**Lipids in pasture-finished versus grain-finished Black Angus beef, positive-mode late-eluting LC-MS**

Ribeye (longissimus dorsi) from Black Angus cattle finished on diverse pasture at three Southern US farms is compared here with ribeye from cattle finished on a total mixed ration in a Midwest feedlot. Fresh forage is rich in alpha-linolenic acid (18:3 n-3) and vitamin E, whereas grain-based rations supply more omega-6 fatty acids. The pasture-finished cattle were also older at slaughter and came from a different region.

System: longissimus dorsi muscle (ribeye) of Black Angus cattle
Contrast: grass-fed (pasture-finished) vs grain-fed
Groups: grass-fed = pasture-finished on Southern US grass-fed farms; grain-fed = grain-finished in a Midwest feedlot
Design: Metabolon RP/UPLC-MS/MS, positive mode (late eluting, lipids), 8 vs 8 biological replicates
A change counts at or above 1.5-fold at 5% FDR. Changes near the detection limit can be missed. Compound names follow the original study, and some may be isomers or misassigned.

Of 188 compounds tested, 17 were higher and 5 lower in “grass-fed” than in “grain-fed”.

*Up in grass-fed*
CAR 18:3 (tentative) — 13-fold, 8/8 agree
CAR 20:4 — 10-fold, 8/8 agree
CAR 22:5 (tentative) — 8.7-fold, 8/8 agree
PC 16:1/18:3 (tentative) — 7.2-fold, 8/8 agree
PC 18:2/18:3 (tentative) — 7-fold, 8/8 agree
CAR 20:3 (tentative) — 6.1-fold, 8/8 agree
PE 16:0_20:5 (tentative) — 5.3-fold, 8/8 agree
CAR 18:2 (tentative) — 4.7-fold, 8/8 agree
PC 16:0/20:5 (tentative) — 4.5-fold, 8/8 agree
CAR 22:4 (tentative) — 4.4-fold, 8/8 agree
LPC 18:3 (tentative) — 4.3-fold, 8/8 agree
CAR 11:1 — 3.2-fold, 8/8 agree
alpha-Tocopherol — 3-fold, 8/8 agree
PS 18:0_22:6 (tentative) — 2.5-fold, 8/8 agree
PC 16:0_18:3 (tentative) — 2.5-fold, 8/8 agree
PC 18:0/22:6 — 2.2-fold, 8/8 agree
LPE 18:0 — 2.1-fold, 8/8 agree

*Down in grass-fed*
Cer 38:1;O2 (tentative) — 3.3-fold, 8/8 agree
CAR 14:1 (tentative) — 3.2-fold, 8/8 agree
PC 18:0_18:2;O (tentative) — 2.3-fold, 8/8 agree
SPB 16:1;O2 (tentative) — 2.1-fold, 8/8 agree
PC 16:0_18:2;O (tentative) — 1.9-fold, 8/8 agree

Acylcarnitines carrying polyunsaturated chains (18:3, 20:3, 20:4, 22:4, 22:5) and phospholipids with 18:3 or 20:5 chains are markedly higher in pasture-finished beef, consistent with more n-3 fatty acids entering muscle from forage. Alpha-tocopherol is about threefold higher, as expected from a green-forage diet. Region, farm and animal age differ along with diet.